## Wild-type human iPSC-derived cardiomyocytes at day 60 versus day 5 of differentiation (1 to 254 of 2547)

Wild-type human iPSCs were differentiated toward cardiomyocytes, and whole-cell proteomes at day 60 on a standard flat surface were compared with those at day 5. At day 5 the cultures are early cardiac mesoderm and progenitor cells that are still dividing, whereas by day 60 they contain beating cardiomyocytes that have had weeks to mature.

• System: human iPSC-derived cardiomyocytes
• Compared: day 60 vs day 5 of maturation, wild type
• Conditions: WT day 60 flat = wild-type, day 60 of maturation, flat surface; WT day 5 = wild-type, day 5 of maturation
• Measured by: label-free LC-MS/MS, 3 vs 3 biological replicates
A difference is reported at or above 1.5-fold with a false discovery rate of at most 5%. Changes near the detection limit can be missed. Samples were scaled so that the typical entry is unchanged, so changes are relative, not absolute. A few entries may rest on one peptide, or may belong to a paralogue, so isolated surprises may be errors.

Of 5751 proteins compared, 1303 were higher and 1244 lower in “WT day 60 flat” than in “WT day 5”.

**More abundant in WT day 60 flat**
Symbol	Protein	Factor	q
CKMT2	Creatine kinase S-type, mitochondrial	2500×	0.0001
OBSCN	Non-specific serine/threonine protein kinase	810×	5e-06
MYBPC3	Myosin-binding protein C, cardiac-type	760×	6e-06
PLEKHH3	Pleckstrin homology domain-containing family H member 3	700×	8e-06
MYL3	Myosin light chain 3	640×	1e-05
MYH7	Myosin-7	620×	8e-06
MYL7	Myosin regulatory light chain 2, atrial isoform	570×	1e-05
SMYD1	Histone-lysine N-methyltransferase SMYD1	570×	1e-05
NID1	Nidogen-1	560×	0.0008
SRPX	Sushi repeat-containing protein SRPX	450×	0.0005
CSRP3	Cysteine and glycine-rich protein 3	450×	0.0002
MYOZ2	Myozenin-2	290×	0.0006
CKM	Creatine kinase M-type	280×	0.0002
MYH6	Myosin-6	250×	2e-05
ARHGDIB	Rho GDP-dissociation inhibitor 2	250×	9e-05
MYL2	Myosin regulatory light chain 2, ventricular/cardiac muscle isoform	250×	0.0002
MB	Myoglobin	240×	0.0004
POPDC1	Popeye domain-containing protein 1	220×	0.0002
MAOB	Amine oxidase [flavin-containing] B	210×	0.0004
XIRP1	Xin actin-binding repeat-containing protein 1	190×	0.0001
MT-ND1	NADH-ubiquinone oxidoreductase chain 1	190×	0.001
APOBEC2	C->U-editing enzyme APOBEC-2	190×	0.0005
TNNT2	Troponin T, cardiac muscle	190×	0.0001
FHL2	Four and a half LIM domains protein 2	190×	1e-05
ME3	NADP-dependent malic enzyme, mitochondrial	190×	0.001
HCN4	Potassium/sodium hyperpolarization-activated cyclic nucleotide-gated channel 4	160×	0.003
AQP1	Aquaporin-1	160×	1e-05
CRYAB	Alpha-crystallin B chain	150×	1e-05
HSPB1	Heat shock protein beta-1	140×	5e-06
CAVIN1	Caveolae-associated protein 1	140×	0.0002
FABP3	Fatty acid-binding protein, heart	130×	0.0002
PTGR3	Prostaglandin reductase 3	120×	0.0002
PYROXD2	Pyridine nucleotide-disulfide oxidoreductase domain-containing protein 2	120×	0.0002
MTUS2	Microtubule-associated tumor suppressor candidate 2	110×	0.0007
PGM5	Phosphoglucomutase-like protein 5	110×	0.0002
APOOL	MICOS complex subunit MIC27	110×	0.0002
MYL4	Myosin light chain 4	100×	0.0001
JPH2	Junctophilin-2	100×	0.0002
CPQ	Carboxypeptidase Q	100×	0.0001
POSTN	Periostin	100×	0.0002
CTNNA3	Catenin alpha-3	99×	4e-05
TRIM55	Tripartite motif-containing protein 55	97×	0.0009
MTUS1	Microtubule-associated tumor suppressor 1	96×	0.0004
TRIM54	Tripartite motif-containing protein 54	89×	0.0006
CORO6	Coronin	88×	0.0008
SLMAP	Sarcolemmal membrane-associated protein	86×	0.0003
SPTB	Spectrin beta chain, erythrocytic	85×	0.0006
TMEM65	Transmembrane protein 65	85×	0.0004
UNC45B	Protein unc-45 homolog B	80×	4e-05
PRKAG2	5'-AMP-activated protein kinase subunit gamma-2	78×	6e-05
EPM2A	Laforin	78×	0.0008
MFAP4	Microfibril-associated glycoprotein 4	75×	0.005
SNTA1	Alpha-1-syntrophin	73×	0.0004
PDLIM3	PDZ and LIM domain protein 3	70×	0.0007
HTRA1	Serine protease HTRA1	69×	0.0002
SMPX	Small muscular protein	66×	0.002
SEPTIN5	Septin	66×	3e-05
PRKAA2	5'-AMP-activated protein kinase catalytic subunit alpha-2	64×	0.0002
ACOT1	Acyl-coenzyme A thioesterase 1	64×	0.003
CACNA1C	Voltage-dependent L-type calcium channel subunit alpha	63×	0.04
TIMP3	Metalloproteinase inhibitor 3	59×	0.0008
MAPKAPK3	MAP kinase-activated protein kinase 3	59×	0.0002
ABLIM1	Actin-binding LIM protein 1	57×	0.001

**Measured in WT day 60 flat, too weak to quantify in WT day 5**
Gene name	Protein name	Replicates detected
TAGAP	T-cell activation Rho GTPase-activating protein	3/3
TMOD1	Tropomodulin-1	3/3
PCDHB6	Protocadherin beta-6	3/3
RRAD	GTP-binding protein RAD	3/3
LAMA2	Laminin subunit alpha-2	3/3
MLIP	Muscular LMNA-interacting protein	3/3
HSPB6	Heat shock protein beta-6	3/3
HIPK4	Homeodomain-interacting protein kinase 4	3/3
C2orf80	Uncharacterized protein C2orf80	3/3
CNRIP1	CB1 cannabinoid receptor-interacting protein 1	3/3
SULT1E1	Sulfotransferase 1E1	3/3
LMO7	LIM domain only protein 7	3/3
DMPK	Myotonin-protein kinase	3/3
PKNOX1	Homeobox protein PKNOX1	3/3
NFIB	Nuclear factor 1	3/3
MYO18B	Unconventional myosin-XVIIIb	3/3
CAVIN3	Caveolae-associated protein 3	3/3
TSPAN9	Tetraspanin-9	3/3
MYH4	Myosin-4	3/3
ZNF720	Putative protein ZNF720	3/3
GPR89B	Golgi pH regulator B	3/3
MRPS18A	39S ribosomal protein S18a, mitochondrial	3/3
PCARE	Photoreceptor cilium actin regulator	3/3
TNS1	Tensin-1	3/3
FMOD	Fibromodulin	3/3
LEFTY2	Left-right determination factor 2	3/3
TGFBI	Transforming growth factor-beta-induced protein ig-h3	3/3
TINAGL1	Tubulointerstitial nephritis antigen-like	3/3
THBS1	Thrombospondin-1	3/3
TNNI3	Troponin I, cardiac muscle	3/3
CYP2J2	Cytochrome P450 2J2	3/3
CACNB2	Calcium channel voltage-dependent subunit beta 2	3/3
ACADL	Long-chain specific acyl-CoA dehydrogenase, mitochondrial	3/3
DGKH	Diacylglycerol kinase	3/3
LDHD	Probable D-lactate dehydrogenase, mitochondrial	3/3
NPNT	Nephronectin	3/3
RMND1	Required for meiotic nuclear division protein 1 homolog	3/3
LOXL4	Lysyl oxidase homolog 4	3/3
SAMD4A	Protein Smaug homolog 1	3/3
TECRL	Trans-2,3-enoyl-CoA reductase-like	3/3
POPDC2	Popeye domain-containing protein 2	3/3
TSTD1	Thiosulfate:glutathione sulfurtransferase	3/3
STAU2	Double-stranded RNA-binding protein Staufen homolog 2	3/3
HSPB8	Heat shock protein beta-8	3/3
CASQ1	Calsequestrin-1	3/3
NRBP2	Nuclear receptor-binding protein 2	3/3
PLBD1	Phospholipase B-like 1	3/3
BCL2L13	Bcl-2-like protein 13	3/3
TBC1D7	TBC1 domain family member 7	3/3
VKORC1L1	Vitamin K epoxide reductase complex subunit 1-like protein 1	3/3
MASP1	Mannan-binding lectin serine protease 1	3/3
PALM	Paralemmin-1	3/3
LASP1	LIM and SH3 domain protein 1	3/3
MMP23B	Matrix metalloproteinase-23	3/3
COL3A1	Collagen alpha-1(III) chain	3/3
MTARC2	Mitochondrial amidoxime reducing component 2	3/3
CARD19	Caspase recruitment domain-containing protein 19	3/3
SUSD2	Sushi domain-containing protein 2	3/3
GREM2	Gremlin-2	3/3
OLFML2A	Olfactomedin-like protein 2A	3/3
THTPA	Thiamine-triphosphatase	3/3
PLCL1	Phosphoinositide phospholipase C	3/3
RCSD1	CapZ-interacting protein	3/3
SLC2A4	Glucose transporter type 4, insulin-responsive	3/3

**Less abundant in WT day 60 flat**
Symbol	Name	Factor	q
KIF4A	Chromosome-associated kinesin KIF4A	73×	0.003
EPHB2	Ephrin type-B receptor 2	67×	0.0001
SALL4	Sal-like protein 4	54×	0.002
CDKN2AIPNL	CDKN2AIP N-terminal-like protein	48×	0.0002
NCAPG	Condensin complex subunit 3	40×	0.002
SMARCAD1	SWI/SNF-related matrix-associated actin-dependent regulator of chromatin subfamily A containing DEAD/H box 1	38×	0.0002
HSF1	Heat shock factor protein 1	38×	0.02
PROM1	Prominin-1	37×	0.004
WDR46	WD repeat-containing protein 46	37×	0.002
HAUS3	HAUS augmin-like complex subunit 3	36×	0.002
PREX1	Phosphatidylinositol 3,4,5-trisphosphate-dependent Rac exchanger 1 protein	36×	0.0003
LUC7L	Putative RNA-binding protein Luc7-like 1	36×	0.0009
UHRF1	E3 ubiquitin-protein ligase UHRF1	33×	0.001
TUBB2B	Tubulin beta-2B chain	32×	0.01
ZMYM2	Zinc finger MYM-type protein 2	31×	0.0007
LIN28A	Protein lin-28 homolog A	30×	0.0008
KRT19	Keratin, type I cytoskeletal 19	30×	0.0003
RAB3B	Ras-related protein Rab-3B	30×	0.02
TLE1	Transducin-like enhancer protein 1	28×	0.0009
NHERF1	Na(+)/H(+) exchange regulatory cofactor NHE-RF1	28×	0.003
COLEC12	Collectin-12	27×	0.008
KIF11	Kinesin-like protein KIF11	27×	0.0004
IQGAP2	Ras GTPase-activating-like protein IQGAP2	25×	0.0008
CA2	Carbonic anhydrase 2	24×	0.0004
SMC6	Structural maintenance of chromosomes protein 6	24×	0.001
FSD1	Fibronectin type III and SPRY domain-containing protein 1	24×	0.001
CGN	Cingulin	23×	0.003
EXOSC9	Exosome complex component RRP45	23×	0.005
RPUSD2	Pseudouridylate synthase RPUSD2	22×	0.0005
DDX52	Probable ATP-dependent RNA helicase DDX52	22×	0.0006
ZNF622	Cytoplasmic 60S subunit biogenesis factor ZNF622	21×	0.006
TOPBP1	DNA topoisomerase 2-binding protein 1	21×	0.004
TCF3	Transcription factor E2-alpha	21×	0.002
HAUS5	HAUS augmin-like complex subunit 5	20×	0.001
MOV10	Helicase MOV-10	20×	0.0003
ANAPC1	Anaphase-promoting complex subunit 1	20×	0.02
FADS2	Acyl-CoA 6-desaturase	19×	0.003
KIF5C	Kinesin-like protein	19×	0.0003
PRIM1	DNA primase	18×	0.001
NPM3	Nucleoplasmin-3	18×	0.0001
PLCB3	1-phosphatidylinositol 4,5-bisphosphate phosphodiesterase beta-3	18×	0.0009
AAGAB	Alpha- and gamma-adaptin-binding protein p34	18×	0.003
CTH	Cystathionine gamma-lyase	18×	0.0003
ZNF532	Zinc finger protein 532	18×	0.02
MAGED1	Melanoma-associated antigen D1	18×	0.003
RPS6KA1	Ribosomal protein S6 kinase alpha-1	17×	0.005
MIS18A	Protein Mis18-alpha	17×	0.0003
CRABP1	Cellular retinoic acid-binding protein 1	17×	0.0008
DPF2	Zinc finger protein ubi-d4	17×	0.002
MSI1	RNA-binding protein Musashi homolog 1	17×	0.03
NQO2	Ribosyldihydronicotinamide dehydrogenase [quinone]	16×	0.02
SRSF9	Serine/arginine-rich splicing factor 9	16×	0.003
CENPK	Centromere protein K	16×	0.002
NCAPD3	Condensin-2 complex subunit D3	16×	0.005
DTWD1	tRNA-uridine aminocarboxypropyltransferase 1	16×	0.001
CWF19L2	CWF19-like protein 2	16×	0.01
SALL1	Sal-like protein 1	16×	0.003
CGGBP1	CGG triplet repeat-binding protein 1	16×	0.005
FAM118B	Protein FAM118B	15×	0.01
ZW10	Centromere/kinetochore protein zw10 homolog	15×	0.0004
ZMYM4	Zinc finger MYM-type protein 4	15×	0.02
SBNO1	Protein strawberry notch homolog 1	15×	0.006
WDR11	WD repeat-containing protein 11	15×	0.002

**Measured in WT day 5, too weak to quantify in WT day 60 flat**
Gene name	Protein	Replicates detected
CKS1B	Cyclin-dependent kinases regulatory subunit 1	3/3
LIMD2	LIM domain-containing protein 2	3/3
ADGRV1	Adhesion G-protein-coupled receptor V1	3/3
WDHD1	WD repeat and HMG-box DNA-binding protein 1	3/3
CCDC117	Coiled-coil domain-containing protein 117	3/3
LIN28B	Protein lin-28 homolog B	3/3
THG1L	Probable tRNA(His) guanylyltransferase	3/3
ASF1B	Histone chaperone ASF1B	3/3
SKA3	Spindle and kinetochore-associated protein 3	3/3
NXT1	NTF2-related export protein 1	3/3
PRSS8	Prostasin	3/3
BCL7C	B-cell CLL/lymphoma 7 protein family member C	3/3
UTP23	rRNA-processing protein UTP23 homolog	3/3
PRTG	Protogenin	3/3
ZAP70	Tyrosine-protein kinase ZAP-70	3/3
CDC42SE2	CDC42 small effector protein 2	3/3
DNTT	DNA nucleotidylexotransferase	3/3
RACGAP1	Rac GTPase-activating protein 1	3/3
SIX5	Homeobox protein SIX5	3/3
SAMD11	Sterile alpha motif domain-containing protein 11	3/3
UBE2S	Ubiquitin-conjugating enzyme E2 S	3/3
SALL2	Sal-like protein 2	3/3
ABT1	Activator of basal transcription 1	3/3
KCTD15	BTB/POZ domain-containing protein KCTD15	3/3
UBE2J1	Ubiquitin-conjugating enzyme E2 J1	3/3
C12orf43	Protein CUSTOS	3/3
C16orf87	UPF0547 protein C16orf87	3/3
PIR	Pirin	3/3
GABPA	GA-binding protein alpha chain	3/3
MFSD9	Major facilitator superfamily domain-containing protein 9	3/3
CKS2	Cyclin-dependent kinases regulatory subunit 2	3/3
CHAF1A	Chromatin assembly factor 1 subunit A	3/3
GPN3	GPN-loop GTPase 3	3/3
KIF22	Kinesin-like protein KIF22	3/3
GNL2	Nucleolar GTP-binding protein 2	3/3
PRKCD	Protein kinase C delta type	3/3
RASA2	Ras GTPase-activating protein 2	3/3
TTC4	Tetratricopeptide repeat protein 4	3/3
WDR55	WD repeat domain 55, isoform CRA_b	3/3
SURF6	Surfeit locus protein 6	3/3
TLK2	Serine/threonine-protein kinase tousled-like 2	3/3
ATF7-NPFF	Cyclic AMP-dependent transcription factor ATF-7	3/3
PRMT6	Protein arginine N-methyltransferase 6	3/3
INPP4A	Inositol polyphosphate-4-phosphatase type I A	3/3
MTERF3	Transcription termination factor 3, mitochondrial	3/3
CDA	Cytidine deaminase	3/3
SNX15	Sorting nexin-15	3/3
DDR1	Epithelial discoidin domain-containing receptor 1	3/3
RMI2	RecQ-mediated genome instability protein 2	3/3
TPPP3	Tubulin polymerization-promoting protein family member 3	3/3
PUS7L	Pseudouridylate synthase PUS7L	3/3
KIAA1958	Uncharacterized protein KIAA1958	3/3
CEP55	Centrosomal protein of 55 kDa	3/3
DLG5	Disks large homolog 5	3/3
SETMAR	Histone-lysine N-methyltransferase SETMAR	3/3
ZNHIT6	Box C/D snoRNA protein 1	3/3
MITD1	MIT domain-containing protein 1	3/3
KBTBD2	Kelch repeat and BTB domain-containing protein 2	3/3
CHURC1-FNTB	Protein farnesyltransferase subunit beta	3/3
AURKB	Aurora kinase B	3/3
ZNF90	Zinc finger protein 90	3/3
MIS18BP1	Mis18-binding protein 1	3/3
EEF1AKMT1	EEF1A lysine methyltransferase 1	3/3
GINS3	DNA replication complex GINS protein PSF3	3/3

Proteins higher at day 60 include sarcomeric components (MYBPC3, MYH6, MYH7, MYL2, MYL3, TNNT2, OBSCN), energy-buffering creatine kinases CKM and CKMT2, myoglobin and mitochondrial respiratory subunits, all hallmarks of maturing heart muscle. Proteins lower at day 60 include stem-cell and early-lineage factors such as LIN28A, LIN28B, SALL4 and PROM1, and cell-cycle proteins such as KIF11, UHRF1 and NCAPG, reflecting exit from proliferation. Part of the change may reflect a shift in which cell types make up the culture, not only changes within each cell.